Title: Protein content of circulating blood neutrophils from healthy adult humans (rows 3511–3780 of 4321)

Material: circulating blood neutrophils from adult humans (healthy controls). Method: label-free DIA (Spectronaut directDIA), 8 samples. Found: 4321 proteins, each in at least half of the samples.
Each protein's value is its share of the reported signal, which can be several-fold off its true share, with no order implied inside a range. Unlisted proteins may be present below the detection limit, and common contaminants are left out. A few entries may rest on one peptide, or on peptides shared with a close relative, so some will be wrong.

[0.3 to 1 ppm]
ABCF3
ACOT7
ACTR3B
ACYP2
AFTPH
AGO2
AGT
AHNAK
AKT1S1
AKTIP
ALDH1A1
ALG3
ANKHD1
AP5B1
AP5M1
AP5Z1
APOH
AQP9
ARB2A
ARFGAP3
ARID1A
ARSD
ATAD2B
ATG16L2
BARGIN
BCCIP
BIRC2
BLOC1S3
BRMS1
C17orf75
C2CD2L
C4A/C4B
CASP6
CASS4
CCDC43
CCDC9
CCT6B
CD2BP2
CDK2
CENPB
CEPT1
CETN2
CFLAR
CGAS
CHPT1
CLASP2
CLEC4C
CMTM2
CNOT9
COG3
COMTD1
CXCL1
CXCR4
DDB2
DERL2
DFFA
DHODH
DMAP1
DPYSL4
DR1
DUSP22
DYNC1LI2
DYRK1A
EED
EIF1AY
EPDR1
EXOSC6
F13A1
FAHD1
FAHD2A
FAM114A1
FAS
FBXO38
FDXR
FIBP
FKBP11
FLAD1
FRG1
G6PC3
GABPB1
GALNT3
GAS7
GK
GNG2
GPSM3
GSTM3
GSTZ1
GTF3C4
HAAO
HCAR3/HCAR2
HDDC3
HMOX1
ICAM1
IL36RN
IMPACT
INPP5K
INTS11
INTS6
INTS7
JMJD6
KAT8
KCMF1
KDSR
KIF13B
LAPTM5
LDAH
LDHAL6A
LIG4
LIMK2
LIPA
LMBR1L/LMBR1
LPL
LRSAM1
LSM1
LSM5
MACF1
MAD1L1
MAGOH
MAP3K3
MAP3K5
MATK
MAZ
MBD4
MCL1
MDC1
MEAK7
METTL21A
METTL3
MFN2
MGAT5
MPV17
MRGBP
MSL3
MT-CYB
MT-ND2
MT-ND4
MT-ND5
MTMR1
NACC1
NCAPG
NCBP2
NCEH1
NCOR1
NDEL1
NDUFC2
NELFE
NFIC
NPC1
NR2C2
NR3C1
NSL1
NT5C
NUB1
NUDT1
NUDT18
OAT
OS9
P4HA1
PAFAH2
PARP1
PARP12
PCBD2
PDP1
PDPR
PDXDC1
PEX14
PEX16
PF4
PHACTR2
PHF1
PHF2
PIAS1
PLXDC2
PPOX
PPP1R11
PPP1R12B
PPP2R2D
PPP4R2
PPP4R3A
PRR14
PRRC2C
PRSS33
PRUNE1
PTGR3
PTPN18
RAB3IP
RALBP1
RASSF3
RBM15
RBM33
RBM42
RBM5
RDH14
RFC3
RHOB
RIMOC1
RNF114
RNF146
RPTOR
RRM2B
RSL1D1
SAFB2
SCAMP4
SCRIB
SEC11C
SEC61G
SELENOO
SERINC1
SIGLEC10
SIK3
SIKE1
SIPA1L1
SLA
SLC15A3
SLC25A12
SLC33A1
SLC35F6
SLC37A4
SLC38A10
SLC41A3
SLC4A2
SLC8B1
SMARCB1
SMPD3
SORT1
SP2
SPAG1
SPAST
SRBD1
SRGAP2
SSH2
SSU72
STAU1
SULT1A3/SULT1A4
TANK
TBCD
TCOF1
TEX2
THOC3
TIGAR
TMEM184C
TMEM245
TMEM38A
TMEM70
TMUB2
TNFRSF1B
TOMM34
TPRKB
TREM1
TRIM38
TRIM56
TTC38
TUBB1
UBE2A
UBE2J1
UBE2L6
UBE2O
UBE4B
UGDH
VIRMA
VPS45
VPS54
VTN
WDR13
WTAP
ZBTB8OS
ZC3HC1
ZDHHC3
ZNF148
ZNF384